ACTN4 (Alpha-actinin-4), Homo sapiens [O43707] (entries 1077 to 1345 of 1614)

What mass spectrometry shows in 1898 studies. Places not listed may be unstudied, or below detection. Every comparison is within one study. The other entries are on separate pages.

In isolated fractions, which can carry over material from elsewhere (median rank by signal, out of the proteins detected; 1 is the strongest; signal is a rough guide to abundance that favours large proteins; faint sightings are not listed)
- ASC52telo cells, extracellular vesicles — no. 81 of 3700 (1 study)
- prostate cancer cells, culture medium — no. 80 of 3600 (2 studies, 74 to 86)
- JEG-3 cells, extracellular vesicles (Homo sapiens with Zika virus) — no. 57 of 1600 (1 study)
- naive pluripotent stem cells, chromatin — no. 110 of 5600 (1 study)
- endothelial cells, soluble fraction — no. 33 of 530 (1 study)
- HEK293 cells, cytosol — no. 68 of 2200 (2 studies, 27 to 110)
- PC-3 cells, membranes — no. 98 of 4600 (1 study)
- MDA-MB-231 cells, perchloric acid-soluble fraction — no. 34 of 540 (1 study)
- cancer-associated fibroblasts, culture medium — no. 70 of 2300 (2 studies, 36 to 100)
- HepG2 cells, culture medium — no. 49 of 1100 (1 study)
- fibroblasts, nucleus — no. 120 of 6600 (1 study)
- PC-3 cells, extracellular vesicles — no. 71 of 2300 (2 studies, 52 to 90)
- K562 cells, NP-40-soluble fraction — no. 110 of 5400 (1 study)
- engineered vascular tissue, soluble extract — no. 140 of 8100 (1 study)
- Caco-2 cells, membranes — no. 77 of 2600 (1 study)
- MCF-7 cells, extracellular vesicles — no. 67 of 2000 (5 studies, 4 to 220)
- HCC4018 cells, culture medium — no. 58 of 1500 (1 study)
- circulating angiogenic cells, culture medium — no. 51 of 1100 (1 study)
- MCF7 cells, nucleus — no. 48 of 980 (1 study)
- ARPE-19 cells, extracellular vesicles — no. 64 of 1700 (1 study)
- dermal fibroblasts, culture medium — no. 60 of 1500 (2 studies, 46 to 74)
- fibroblasts, nucleus (Homo sapiens with Murine respirovirus) — no. 130 of 6600 (1 study)
- mesenchymal stem cells, culture medium — no. 48 of 950 (1 study)
- bone marrow mesenchymal stromal cells, culture medium — no. 52 of 1100 (2 studies, 40 to 65)
- MCF-7 cells, culture medium — no. 38 of 580 (1 study)
- HEK293 cells, soluble fraction — no. 100 of 4300 (1 study)
- leukocyte- and platelet-rich fibrin, culture medium — no. 48 of 900 (1 study)
- HaCaT cells, culture medium — no. 54 of 1100 (3 studies, 19 to 57)
- IMR-90 cells, soluble fraction — no. 140 of 7100 (1 study)
- mesenchymal stromal cells, extracellular vesicles — no. 78 of 2200 (1 study)
- H2228 cells, culture medium — no. 61 of 1300 (1 study)
- pancreatic cancer stem cells, culture medium — no. 64 of 1400 (1 study)
- HIPEC cells, extracellular vesicles — no. 82 of 2200 (1 study)
- kidney organoids, extracellular matrix — no. 100 of 3500 (1 study)
- CD8+ T cells, extracellular vesicles — no. 42 of 580 (1 study)
- stromal vascular fraction, extracellular vesicles — no. 35 of 390 (1 study)
- MDS-L cells, nucleus — no. 87 of 2400 (1 study)
- omentum, extracellular matrix — no. 48 of 730 (1 study)
- IMR-90 cells, insoluble fraction — no. 150 of 7300 (1 study)
- trophectoderm stem cells, nanovesicles — no. 81 of 2100 (1 study)
- THP-1 cells, culture medium — no. 79 of 2000 (1 study)
- Ewing sarcoma xenograft tumors, plasma membrane (Homo sapiens with Mus musculus) — no. 77 of 1800 (1 study)
- JEG-3 cells, extracellular vesicles — no. 73 of 1600 (1 study)
- HUVEC, extracellular vesicles (Homo sapiens with Zika virus) — no. 47 of 660 (1 study)
- HIPEC cells, extracellular vesicles (Homo sapiens with Human betaherpesvirus 5) — no. 88 of 2300 (1 study)
- hemodialysis filter membrane eluate, eluate — no. 60 of 1000 (1 study)
- placental mesenchymal stromal cells, extracellular vesicles — no. 56 of 880 (1 study)
- CD4+ T cells, extracellular vesicles — no. 60 of 1000 (1 study)
- amniotic mesenchymal stem cells, culture medium — no. 59 of 970 (1 study)
- white matter, extracellular vesicles — no. 110 of 3500 (1 study)
- HAP1 cells, nucleus — no. 94 of 2400 (1 study)
- SW1573 cells, culture medium — no. 60 of 970 (1 study)
- IMR-90 cells, culture medium — no. 32 of 270 (1 study)
- REH cells, nucleus — no. 72 of 1400 (1 study)
- MCF10A cells, extracellular vesicles — no. 63 of 1000 (3 studies, 62 to 220)
- MIA PaCa-2 cells, membranes — no. 94 of 2300 (1 study)
- metastatic melanoma tissue, extracellular vesicles — no. 150 of 6000 (1 study)
- virions (Human betaherpesvirus 5 with Homo sapiens) — no. 95 of 2300 (2 studies, 23 to 170)
- HPDE H6c7 cells, culture medium — no. 45 of 510 (1 study)
- natural killer cells, extracellular vesicles — no. 53 of 700 (1 study)
- MCF7 cells, cytosol — no. 57 of 810 (1 study)
- RPE1 cells, chromatin — no. 140 of 4600 (1 study)
- RPE1 cells, DNA-protein cross-links — no. 96 of 2200 (1 study)
- stomach, ultrafiltrate below 10 kDa — no. 85 of 1700 (1 study)
- H1703 cells, culture medium — no. 69 of 1100 (1 study)
- regulatory T cells, extracellular vesicles — no. 61 of 840 (1 study)
- bone marrow, extracellular vesicles — no. 65 of 950 (1 study)
- LAPC-4 cells, extracellular vesicles — no. 160 of 5600 (1 study)
- skin, amyloid fibril extract — no. 93 of 1900 (1 study)
- adipose-derived mesenchymal stromal cells, culture medium — no. 65 of 870 (4 studies, 28 to 94)
- kidney organoids, cellular fraction — no. 140 of 4100 (1 study)
- neutrophils, cytosol — no. 71 of 980 (2 studies, 60 to 82)
- adipocytes, extracellular vesicles — no. 69 of 920 (1 study)
- MDA-MB-231 cells, nucleus — no. 160 of 4600 (1 study)
- K562 cells, extracellular vesicles — no. 96 of 1700 (2 studies, 93 to 99)
- appendix, lysosome-enriched fraction — no. 110 of 2100 (1 study)
- trophectoderm stem cells, extracellular vesicles — no. 110 of 2300 (1 study)
- fibroblasts, organelles (Homo sapiens with Murine respirovirus) — no. 190 of 6700 (1 study)
- frontal cortex, aggregate-depleted supernatant — no. 91 of 1500 (1 study)
- HEK293 cells, nucleus — no. 81 of 1200 (1 study)
- bronchoalveolar lavage fluid, depleted of abundant proteins — no. 82 of 1200 (2 studies, 32 to 130)
- fibroblasts, culture medium — no. 54 of 510 (2 studies, 42 to 66)
- HUVEC, extracellular matrix deposit — no. 100 of 1700 (1 study)
- bone marrow mesenchymal stem cells, culture medium — no. 67 of 760 (2 studies, 28 to 110)
- MDA-MB-231 cells, extracellular vesicles — no. 100 of 1800 (7 studies, 69 to 220)
- lung, soluble fraction — no. 120 of 2300 (1 study)
- K562 cells, SMA-resistant membranes — no. 67 of 710 (1 study)
- seminal plasma, extracellular vesicles — no. 120 of 2200 (1 study)
- 16HBE14o- cells, microvesicles (Homo sapiens with Mycobacteroides abscessus) — no. 180 of 4500 (1 study)
- RL95-2 cells, extracellular vesicles — no. 99 of 1400 (1 study)
- osteochondral explant culture medium, culture medium — no. 56 of 450 (1 study)
- LN-18 cells, culture medium — no. 60 of 510 (1 study)
- N/TERT keratinocytes, cell surface — no. 140 of 2800 (1 study)
- fibroblasts, mitochondria-enriched membranes — no. 150 of 3100 (1 study)
- aortic valve, extracellular vesicles — no. 81 of 900 (1 study)
- NCI-H2081 cells, culture medium — no. 100 of 1400 (1 study)
- T98G cells, culture medium — no. 58 of 450 (1 study)
- H522 cells, culture medium — no. 97 of 1300 (1 study)
- brain white matter, myelin — no. 180 of 4600 (1 study)
- angular gyrus, Sarkosyl-soluble fraction — no. 180 of 4000 (1 study)
- BEAS-2B cells, cytoplasm — no. 170 of 3800 (1 study)
- Jurkat cells, extracellular vesicles — no. 150 of 3100 (2 studies, 26 to 280)
- cancer-associated myofibroblasts, culture medium — no. 89 of 1000 (1 study)
- fibroblasts, organelles — no. 230 of 6700 (1 study)
- skin, soluble ECM extract — no. 75 of 700 (1 study)
- THP-1 macrophages, culture medium — no. 89 of 970 (3 studies, 70 to 120)
- HEK293T cells, FUS droplets — no. 140 of 2400 (1 study)
- MDA-MB-231 cells, membranes — no. 190 of 4300 (1 study)
- KU812 cells, RNA-binding proteome — no. 110 of 1400 (1 study)
- frontal cortex, sarkosyl-insoluble fraction — no. 79 of 720 (1 study)
- brain microvascular endothelial cells, extracellular vesicles (Homo sapiens with Escherichia coli) — no. 100 of 1200 (1 study)
- MT-2 cells, culture medium (Homo sapiens with human T-lymphotropic virus 1) — no. 86 of 830 (1 study)
- liver, RIPA-insoluble fraction — no. 120 of 1600 (1 study)
- fibroblasts, mitochondria — no. 150 of 2300 (1 study)
- platelets, extracellular vesicles — no. 90 of 810 (1 study)
- adipocytes, culture medium — no. 130 of 1600 (1 study)
- apoptotic bodies, extracellular vesicles — no. 150 of 2200 (1 study)
- foreskin fibroblasts, cytoplasm — no. 250 of 5900 (1 study)
- mesenchymal stromal cells, culture medium — no. 41 of 150 (1 study)
- CD4+ T cells, cell surface — no. 68 of 420 (1 study)
- saliva, extracellular vesicles — no. 90 of 720 (2 studies, 69 to 110)
- vascular smooth muscle cells, extracellular vesicles — no. 160 of 2300 (2 studies, 24 to 300)
- LNCaP cells, extracellular vesicles — no. 210 of 3800 (1 study)
- HEK293T cells, culture medium — no. 130 of 1600 (1 study)
- HEK293 cells, culture medium — no. 170 of 2500 (1 study)
- A549 cells, cytosol — no. 51 of 210 (1 study)
- OE21 cells, culture medium — no. 120 of 1200 (1 study)
- HepaRG cells, culture medium — no. 90 of 640 (1 study)
- amniotic fluid, depleted of abundant proteins (Homo sapiens with Human cytomegalovirus) — no. 110 of 960 (1 study)
- brain, sarkosyl-insoluble fraction — no. 180 of 2500 (1 study)
- lung microvascular endothelial cells, culture medium — no. 63 of 300 (1 study)
- brain microvascular endothelial cells, extracellular vesicles — no. 140 of 1500 (3 studies, 97 to 660)
- placenta, culture medium — no. 70 of 360 (1 study)
- plasma cells, cell surface — no. 220 of 3500 (1 study)
- pancreatic cells, culture medium — no. 71 of 370 (1 study)
- SH-SY5Y cells, mitochondria — no. 210 of 3000 (1 study)
- 16HBE14o- cells, extracellular vesicles — no. 110 of 830 (1 study)
- primary NK cells, extracellular vesicles — no. 160 of 1700 (1 study)
- U251 cells, culture medium — no. 56 of 200 (1 study)
- HEK293F cells, cytoplasm — no. 300 of 5700 (1 study)
- iPSC-derived cardiac fibroblast matrix, decellularized extracellular matrix — no. 300 of 5700 (1 study)
- adipocytes, mitochondria — no. 180 of 2000 (1 study)
- U2OS cells, mitochondria-enriched membranes — no. 260 of 3900 (1 study)
- DOK cells, migrasomes — no. 200 of 2300 (1 study)
- glioma cells, extracellular vesicles — no. 130 of 980 (1 study)
- NCI-H358 tumoroids, extracellular matrix extract — no. 210 of 2500 (1 study)
- HEK293 cells, nucleoplasm — no. 260 of 3700 (2 studies, 83 to 440)
- C-33 A cells, cytoplasm — no. 200 of 2300 (1 study)
- A549 cells, cytosol (Homo sapiens with Influenza A virus) — no. 67 of 240 (1 study)
- Man-13 embryonic stem cells, culture medium — no. 210 of 2300 (1 study)
- Brodmann area 39 cortex, sarkosyl-insoluble fraction — no. 150 of 1200 (1 study)
- AC16 cells, extracellular vesicles — no. 200 of 2000 (1 study)
- NBL-S cells, plasma membrane — no. 310 of 4800 (1 study)
- foreskin fibroblasts, nucleus — no. 300 of 4500 (1 study)
- HEK293T cells, lysosomes — no. 240 of 2700 (1 study)
- NCCIT cells, membranes — no. 260 of 3400 (1 study)
- endothelial cell-pericyte junctions, cell-cell junctions — no. 120 of 630 (1 study)
- ascites, extracellular vesicles — no. 180 of 1500 (1 study)
- HL-60 cells, SMA-resistant membranes — no. 170 of 1400 (1 study)
- adipose-derived stem cells, culture medium — no. 120 of 700 (1 study)
- tumoroids, culture medium — no. 130 of 760 (1 study)
- monocyte-derived macrophages, culture medium — no. 140 of 930 (1 study)
- NB-EBC1 cells, plasma membrane — no. 340 of 5000 (1 study)
- N/TERT keratinocytes, culture medium — no. 130 of 740 (1 study)
- retina, lysis buffer extract — no. 330 of 4400 (1 study)
- colorectal cancer organoids, culture medium — no. 300 of 3700 (1 study)
- 16HBE14o- cells, microvesicles — no. 320 of 3800 (1 study)
- kidney machine perfusate, depleted of abundant proteins — no. 130 of 600 (1 study)
- MRC-5 cells, membranes — no. 220 of 1800 (2 studies, 8 to 440)
- U2OS cells, mitochondrial membranes — no. 310 of 3600 (1 study)
- skin fibroblasts, extracellular vesicles — no. 120 of 520 (1 study)
- blood, depleted of abundant proteins — no. 140 of 710 (1 study)
- umbilical vein endothelial cells, mitochondria — no. 280 of 2900 (1 study)
- HEK293 cells, Sarkosyl-soluble fraction — no. 310 of 3300 (1 study)
- SK-N-BE(2)-C cells, plasma membrane — no. 370 of 4900 (1 study)
- hippocampus, lysis buffer extract — no. 360 of 4300 (1 study)
- salivary pellicle, 3-min pellicle — no. 100 of 350 (1 study)
- ARPE-19 cells, late endosomes — no. 270 of 2400 (1 study)
- umbilical vein endothelial cells, mitochondria (Homo sapiens with Acinetobacter baumannii) — no. 280 of 2600 (1 study)
- fetal cortex cerebroids, cellular CHAPS-soluble fraction — no. 290 of 2700 (1 study)
- salivary pellicle, pellicle — no. 120 of 450 (1 study)
- skeletal muscle, mitochondria-enriched fraction — no. 180 of 1100 (1 study)
- virions (Zaire ebolavirus with Homo sapiens) — no. 320 of 3300 (1 study)
- cardiac progenitor cells, extracellular vesicles — no. 180 of 1100 (1 study)
- retina, RIPA buffer extract — no. 380 of 4600 (1 study)
- AGS cells, extracellular vesicles (Homo sapiens with Helicobacter pylori) — no. 230 of 1600 (1 study)
- primary hepatocytes, culture medium — no. 170 of 870 (1 study)
- liver, RIPA-soluble fraction — no. 270 of 2200 (1 study)
- IMR-90 cells, lysosomes — no. 210 of 1300 (1 study)
- HEK293F cells, microsomes — no. 350 of 3500 (1 study)
- BLaER1 cells, chromatin — no. 410 of 4800 (1 study)
- breast, extracellular matrix — no. 140 of 540 (1 study)
- hippocampus, RIPA buffer extract — no. 380 of 4200 (1 study)
- MDA-MB-231 cells, mitochondria — no. 270 of 2100 (1 study)
- MCF-12F cells, mitochondria — no. 270 of 2100 (1 study)
- amniotic fluid, extracellular vesicles — no. 360 of 3400 (3 studies, 300 to 780)
- HEK293 cells, exported nanoparticle-condensate complexes — no. 310 of 2500 (1 study)
- monocyte-derived macrophages, cell surface — no. 180 of 890 (1 study)
- HEK293T cells, microsomes — no. 500 of 6400 (1 study)
- breast fibroblasts, extracellular vesicles — no. 210 of 1100 (1 study)
- SK-MEL-147 cells, extracellular vesicles — no. 140 of 500 (1 study)
- HEK293T cells, gel filtration complex fractions — no. 250 of 1500 (1 study)
- neutrophils, neutrophil extracellular traps — no. 160 of 640 (1 study)
- Huh7 cells, nucleus — no. 420 of 4200 (1 study)
- blood plasma, depleted of abundant proteins — no. 300 of 2200 (4 studies, 180 to 860)
- 1411H cells, culture medium — no. 200 of 990 (1 study)
- fetal cortex cerebroids, insoluble extracellular matrix fraction — no. 330 of 2500 (1 study)
- K562 cells, mitochondria — no. 370 of 3100 (1 study)
- liver, microsomes — no. 410 of 3800 (1 study)
- dermal fibroblasts, extracellular matrix — no. 250 of 1400 (1 study)
- HF-TERT fibroblasts, cell surface (Homo sapiens with human cytomegalovirus) — no. 280 of 1700 (1 study)
- Jurkat cells, SMA-resistant membranes — no. 260 of 1500 (1 study)
- PNT2 cells, membranes — no. 380 of 3000 (1 study)
- SK-N-AS cells, plasma membrane — no. 450 of 4400 (1 study)
- BxPC-3 cells, extracellular vesicles (Homo sapiens with Rattus norvegicus) — no. 220 of 960 (1 study)
- U2OS cells, mitochondria — no. 320 of 2100 (1 study)
- OMM2.5 cells, extracellular vesicles — no. 290 of 1600 (1 study)
- HEK293F cells, cytosol — no. 390 of 2900 (1 study)
- trophectoderm stem cells, cell surface — no. 230 of 1000 (1 study)
- engineered vascular tissue, ECM-enriched extract (guanidine) — no. 650 of 7800 (1 study)
- urine, extracellular vesicles — no. 270 of 1300 (6 studies, 62 to 560)
- AGS cells, extracellular vesicles — no. 280 of 1400 (1 study)
- HEK293 cells, chromatin — no. 500 of 4500 (1 study)
- endometrial tumor, extracellular vesicles — no. 230 of 900 (1 study)
- lung, insoluble fraction — no. 290 of 1400 (1 study)
- HepG2 cells, mitochondria — no. 330 of 1700 (1 study)
- SUP-B15 cells, cell surface — no. 390 of 2300 (1 study)
- HCT116 cells, mitochondria — no. 360 of 1900 (2 studies, 220 to 500)
- TOM-1 cells, cell surface — no. 410 of 2300 (1 study)
- Expi293F cells, extracellular vesicles — no. 460 of 2900 (1 study)
- iPSC-derived motor neurons, synaptosomes — no. 490 of 3300 (1 study)
- C91/PL cells, virions (Homo sapiens with Human T-lymphotropic virus 1) — no. 400 of 2100 (1 study)
- brain, total lysate — no. 290 of 1100 (1 study)
- myoblasts, membranes — no. 520 of 3000 (1 study)
- NLF cells, plasma membrane — no. 620 of 4300 (1 study)
- SEM cells, cell surface — no. 460 of 2400 (1 study)
- L363 cells, cell surface — no. 510 of 3000 (1 study)
- U2OS cells, chromatin — no. 580 of 3600 (2 studies, 340 to 830)
- AMO-1 cells, cell surface — no. 530 of 2800 (2 studies, 360 to 700)
- fetal cortex cerebroids, soluble ECM fraction — no. 560 of 2800 (1 study)
- MM.1S cells, cell surface — no. 610 of 2900 (1 study)
- SU-DHL-5 cells, chromatin — no. 660 of 3400 (1 study)
- IMR-5 cells, plasma membrane — no. 760 of 4500 (1 study)
- NGP cells, plasma membrane — no. 840 of 5500 (1 study)
- HEK293T cells, extracellular vesicles — no. 550 of 2300 (4 studies, 200 to 600)
- MHCCLM3 cells, extracellular vesicles — no. 440 of 1500 (1 study)
- HEK293T cells, mitochondria — no. 620 of 2800 (2 studies, 420 to 830)
- HD-MB03 cells, nucleus — no. 550 of 2200 (1 study)
- middle frontal gyrus, membranes — no. 500 of 1700 (1 study)
- BV-173 cells, cell surface — no. 620 of 2500 (1 study)
- neuroblastoma xenograft, plasma membrane — no. 820 of 4300 (1 study)
- SK-BR-3 cells, membranes — no. 680 of 2500 (1 study)
- rhabdomyosarcoma cells, membranes — no. 920 of 4500 (1 study)
- REH cells, cell surface — no. 680 of 2300 (1 study)
- SH-SY5Y cells, plasma membrane — no. 970 of 4600 (1 study)
- iPSC-derived cortical neurons, insoluble fraction — no. 850 of 3200 (1 study)
- EBV B lymphoblastoid cells, cell surface — no. 790 of 2700 (1 study)

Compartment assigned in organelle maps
- cytosol — U2OS cells, SGBS adipocytes, SGBS preadipocytes, THP-1 cells, iNeurons, A549 cells
- cytoplasm — MRC-5 cells, fibroblasts

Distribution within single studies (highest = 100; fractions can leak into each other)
- thyroid cancer cells 100, kidney cancer cell lines 87, ovary cancer cell lines 86, pancreas cancer cell lines 84, down to autonomic ganglia cancer cell lines 21
- HBMEC/ciB cells plasma membrane 100, hCMEC/D3 cells plasma membrane 62, HBMEC/ciB cells crude membranes 56, hCMEC/D3 cells crude membranes 41
- HCC1143 cells 100, BT-20 cells 86, HCC38 cells 64, MDA-MB-157 cells 61, down to T47D cells 33
- HCC1599 cells 100, BT-549 cells 28, MDA-MB-453 cells 25, MDA-MB-468 cells 24, down to SUM185PE cells 21
- HCC1599 cells 100, MDA-MB-231 cells 85, BT-549 cells 55, HCC1937 cells 54, down to HCC2157 cells 34
- neural progenitor cells 100, induced pluripotent stem cells 84, cortical neurons 25
- hepatic stellate cells 100, hepatocytes 51, liver sinusoidal endothelial cells 47, Kupffer cells 45
- foreskin fibroblasts 100, induced pluripotent stem cells 30, embryoid bodies 30
- HT-29 cells 100, induced pluripotent stem cells 38, RKO cells 35
- embryoid bodies 100, embryonic stem cells 52, foreskin fibroblasts 28